Escherichia coli narG (Respiratory nitrate reductase 1 alpha chain) [P09152]

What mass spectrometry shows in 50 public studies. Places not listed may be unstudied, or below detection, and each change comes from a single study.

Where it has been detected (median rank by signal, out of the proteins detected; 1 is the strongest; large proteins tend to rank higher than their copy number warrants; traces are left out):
  cultured cells (Escherichia coli with Eggerthella lenta); rank 180 of 1300 (1 study)
  cultured cells; rank 400 of 1800 (37 studies, middle half 180 to 600)
  cultured cells (Escherichia coli with Escherichia virus T7); rank 600 of 2700 (1 study)
  cultured cells (Escherichia coli with Escherichia phage hildybeyeler); rank 570 of 2400 (1 study)
  biofilm; rank 1200 of 2100 (2 studies, 1100 to 1200)
  SNU-C5 cells (Homo sapiens with Escherichia coli); rank 4000 of 9100 (1 study)

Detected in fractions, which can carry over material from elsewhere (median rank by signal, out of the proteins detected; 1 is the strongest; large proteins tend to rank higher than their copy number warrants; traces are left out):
  cultured cells, membrane vesicles, gradient fraction 5; rank 6 of 2000 (1 study)
  cultured cells, membrane vesicles, gradient fraction 4; rank 8 of 2000 (1 study)
  cultured cells, membrane vesicles, gradient fraction 6; rank 9 of 2000 (1 study)
  cultured cells, membrane vesicles, gradient fraction 3; rank 10 of 1600 (1 study)
  cultured cells, membranes; rank 14 of 2000 (1 study)
  cultured cells, membrane vesicles, gradient fraction 7; rank 17 of 2000 (1 study)
  cultured cells, Tris/Triton X-100-soluble fraction; rank 12 of 820 (1 study)
  cultured cells, membrane vesicles, gradient fraction 11; rank 29 of 1900 (1 study)
  cultured cells, membrane vesicles, gradient fraction 8; rank 46 of 2000 (1 study)
  cultured cells, Tris/SDS-soluble fraction; rank 29 of 650 (1 study)
  cultured cells, outer membrane; rank 27 of 400 (1 study)
  cultured cells, inclusion bodies; rank 62 of 1100 (1 study)
  cultured cells, insoluble fraction; rank 69 of 1100 (3 studies, 64 to 74)

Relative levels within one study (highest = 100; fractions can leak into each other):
  fractions of cultured cells: membrane vesicles, gradient fraction 4 100, membrane vesicles, gradient fraction 3 83, membrane vesicles, gradient fraction 5 83, membrane vesicles, gradient fraction 6 64, down to membrane vesicles 31
  fractions of cultured cells: Tris/Triton X-100-soluble fraction 100, Tris/SDS-soluble fraction 34, Tris-soluble fraction 1

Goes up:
  Escherichia coli MG1655 cultures grown to mid-log phase; rpoB H526Y mutant vs wild type: 29-fold (n=3)
  Escherichia coli MG1655 cultures grown to mid-log phase; relA spoT double mutant vs wild type: 66-fold (n=3)
  Escherichia coli ATCC 25922 grown to early stationary phase in Mueller-Hinton broth; nitroxoline-resistant mutant M1 vs wild type: 2.2-fold (n=4)
  Escherichia coli ATCC 25922 grown to early stationary phase in Mueller-Hinton broth; nitroxoline-resistant mutant M7 vs wild type: 2.2-fold (n=4)
  Escherichia coli K-12 MG1655 cultures; lon E240K suppressor vs rnpA49 parent, both at 30 C: 1.3-fold (n=2)
  engineered E. coli strain MX203 cultures; 0.05 mM IPTG vs no IPTG, phaB plasmid: 2.3-fold (n=3)
  engineered E. coli strain MX203 cultures; 0.5 mM IPTG vs no IPTG, phaB plasmid: 3.2-fold (n=3)
  human SNU-C5 colorectal cancer cells; EPEC-0 infection (2 h) vs uninfected: 6.7-fold (n=2)
  human SNU-C5 colorectal cancer cells; EPEC-1 infection (2 h) vs uninfected: 30-fold (n=2)
  human SNU-C5 colorectal cancer cells; EPEC-2 infection (2 h) vs uninfected: 30-fold (n=2)
  human SNU-C5 colorectal cancer cells; EPEC-1 TirAA infection (2 h) vs uninfected: 44-fold (n=2)

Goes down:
  Escherichia coli K-12 MG1655 cells; L31 deletion vs wild type: 5.5-fold (n=3)
  Escherichia coli MG1655 cells grown in LB; dnaKJ deletion vs wild type: 1.6-fold (n=2)
  Escherichia coli BW25113 cultures carrying the pMW118 vector; CP4-57 prophage deletion vs wild type, both with pMW118 vector: 12-fold (n=3)
  Escherichia coli BW25113 cultures carrying the pMW118 vector; ssrA deletion vs wild type, both with pMW118 vector: 3.6-fold (n=3)
  Escherichia coli MG1655 cultures; CP4-57 prophage deletion vs wild type, mid-log in LB: 6.4-fold (n=3)
  Escherichia coli MG1655 cultures; ssrA deletion vs wild type, mid-log in LB: 2.4-fold (n=3)
  Escherichia coli K-12 cells; valine added vs no addition, editing-deficient IleRS with clpB deletion: quantified only in ed dclpB blank (n=4)
  Escherichia coli clinical strain B36 cells; human serum vs RPMI medium, 2 h: 3.4-fold (n=6)
  Escherichia coli clinical strain MS14387 cells; human serum vs RPMI medium, 2 h: 2.2-fold (n=6)
  uropathogenic Escherichia coli CFT073 cells grown in MOPS glucose minimal medium; fur deletion vs wild type, anaerobic growth: 1.9-fold (n=3)
  uropathogenic Escherichia coli CFT073 cells grown in MOPS glucose minimal medium; aerobic vs anaerobic growth, wild type: 13-fold (n=3)
  Escherichia coli K-12 MG1655 cells grown in MOPS glucose minimal medium; fur deletion vs wild type, anaerobic growth: 8.3-fold (n=3)
  Escherichia coli K-12 MG1655 cells grown in MOPS glucose minimal medium; fur deletion vs wild type, aerobic growth: 23-fold (n=3); this study has 2 more such comparisons
  Escherichia coli K-12 cells growing in LB; 90 min outgrowth vs stationary phase (0 min): 5.9-fold (n=2)
  Escherichia coli K-12 MG1655 cells grown in Gutnick minimal medium and nitrogen-starved for 24 h; hfq deletion vs wild type: 3.4-fold (n=3)
  Escherichia coli K-12 MG1655 cultures; 5x rnpA49 amplification vs rnpA49 parent, both at 30 C: 1.7-fold (n=2)
  Escherichia coli K-12 MG1655 cultures; 5x rnpA49 amplification vs rnpA49 parent, both at 40 C: 1.8-fold (n=2)
  Escherichia coli BW25113 cells grown anaerobically in LB with nitrate; 2,2'-dipyridyl (iron chelation) vs no chelator, in tusA deletion: 4.6-fold (n=3)

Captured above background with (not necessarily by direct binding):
  anti-FLAG pull-downs of peptidisc-reconstituted membrane proteome from Escherichia coli K-12 cells; PpiD-SPA pull-down vs control pull-down: quantified only in PpiD bait (n=6)

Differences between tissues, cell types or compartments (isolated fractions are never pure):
  Escherichia coli K-12 MG1655 cells grown in LB to early stationary phase; Tris/Triton X-100-soluble fraction vs Tris-soluble fraction: 2800-fold higher (n=3)
  Escherichia coli K-12 MG1655 cells grown in LB to early stationary phase; Tris/SDS-soluble fraction vs Tris-soluble fraction: 590-fold higher (n=3)